**Pbxip1 Pre-B-cell leukemia transcription factor-interacting protein 1, Rattus norvegicus**

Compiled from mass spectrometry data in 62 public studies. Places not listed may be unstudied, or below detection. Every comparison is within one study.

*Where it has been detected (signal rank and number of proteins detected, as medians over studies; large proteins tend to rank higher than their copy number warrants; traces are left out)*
- left atrium [no. 340 of 5600 (1 study)]
- right atrium [no. 350 of 5700 (1 study)]
- left ventricle [no. 590 of 5400 (1 study)]
- right ventricle [no. 570 of 3200 (2 studies, 500 to 640)]
- cardiomyocytes [no. 640 of 3500 (4 studies, 430 to 1200)]
- cardiomyocyte-neuron co-culture [no. 540 of 2500 (1 study)]
- atrial cardiomyocytes [no. 730 of 4400 (1 study)]
- skeletal muscle [no. 570 of 2600 (2 studies, 560 to 570)]
- cardiac fibroblasts [no. 600 of 2800 (1 study)]
- plantaris muscle [no. 390 of 1100 (1 study)]
- tibialis anterior muscle [no. 340 of 640 (1 study)]
- muscle [no. 540 of 1400 (1 study)]
- heart left ventricle [no. 860 of 3300 (4 studies, 550 to 1100)]
- heart [no. 710 of 2100 (11 studies, middle half 410 to 980)]
- heart ventricle [no. 740 of 2100 (1 study)]
- bone marrow mesenchymal stromal cells [no. 1500 of 7300 (1 study)]
- R28 cells [no. 1100 of 4200 (1 study)]
- neurointermediate lobe of pituitary [no. 1600 of 7400 (2 studies, 1300 to 1900)]
- lateral septum [no. 1400 of 3800 (1 study)]
- prostate [no. 1500 of 3900 (1 study)]
- brain [no. 1600 of 3900 (3 studies, 510 to 2700)]
- submandibular gland [no. 1700 of 4700 (1 study)]
- spinal cord [no. 2100 of 5500 (4 studies, 1400 to 2600)]
- hippocampus [no. 2400 of 6800 (4 studies, 2100 to 3900)]
- spleen [no. 1500 of 2600 (1 study)]
- lung [no. 2300 of 5100 (3 studies, 1900 to 2400)]
- kidney tubules [no. 2700 of 5900 (1 study)]
- testis [no. 1900 of 2900 (3 studies, 1900 to 2700)]
- cerebellar white matter [no. 2600 of 4900 (1 study)]
- oligodendrocyte precursor cells [no. 2200 of 3400 (1 study)]
- liver [no. 2500 of 4100 (5 studies, 1300 to 2600)]
- kidney [no. 3300 of 7300 (3 studies, 3300 to 4000)]
- glomerulus [no. 3200 of 6200 (1 study)]
- frontal cortex [no. 3300 of 5800 (2 studies, 3200 to 3400)]
- cerebellum molecular layer [no. 3200 of 5100 (1 study)]
- trigeminal ganglion [no. 3200 of 4800 (1 study)]

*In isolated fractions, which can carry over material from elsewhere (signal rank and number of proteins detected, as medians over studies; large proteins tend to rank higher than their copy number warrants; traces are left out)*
- L6 myoblasts, membranes [no. 300 of 6200 (1 study)]
- right ventricle, mitochondria [no. 520 of 2500 (1 study)]
- liver, microsomes [no. 1000 of 5400 (1 study)]

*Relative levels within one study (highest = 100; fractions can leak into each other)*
- right atrium 100, left atrium 99, left ventricle 54, right ventricle 44
- skeletal muscle 100, heart 78, spleen 17, brain 13, down to kidney 8
- skeletal muscle 100, lung 14, testis 13, kidney 9

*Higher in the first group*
- membrane-enriched fraction of rat L6 myoblast cell line differentiated into myotubes | 1 day of differentiation vs undifferentiated myoblasts | 2.1x (n=3)
- membrane-enriched fraction of rat L6 myoblast cell line differentiated into myotubes | 3 days of differentiation vs undifferentiated myoblasts | 2.3x (n=3)
- membrane-enriched fraction of rat L6 myoblast cell line differentiated into myotubes | 7-day myotubes vs undifferentiated myoblasts | 3.2x (n=3)

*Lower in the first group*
- neonatal rat ventricular myocytes in culture | Tbx18 transduction vs GFP transduction | 1.5x (n=5)

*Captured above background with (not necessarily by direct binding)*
- RFP-Trap pull-downs from neonatal rat ventricular myocytes | PDE3A1-mCherry pull-down vs mCherry alone | quantified only in PDE3A1 bait (n=3)

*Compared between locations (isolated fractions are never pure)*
- heart tissue of rats | left atrium vs left ventricle | 1.8x higher (n=3)
- Rattus norvegicus | lung vs kidney | 1.5x higher (n=4)
- Rattus norvegicus | skeletal muscle vs liver, both fresh frozen | 13x higher (n=4)
- heart tissue of rats | right atrium vs right ventricle | 2x higher (n=3)
- Rattus norvegicus | leg muscle vs kidney | 13x higher (n=4)
- Rattus norvegicus | testis vs kidney | 1.6x higher (n=4)

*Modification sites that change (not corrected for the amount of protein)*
- S132 phosphorylation (A2VD12): differentiated rat L6 myotubes | hyperosmotic stress vs untreated | 2.1x higher (n=3)
- S145 phosphorylation (A2VD12): differentiated rat L6 myotubes | DNP vs untreated | 4.1x higher (n=4)
- S146 phosphorylation (A2VD12): differentiated rat L6 myotubes | DNP vs untreated | 4.2x higher (n=4)
- S34 phosphorylation (A2VD12): differentiated rat L6 myotubes | hyperosmotic stress vs untreated | 1.8x higher (n=3)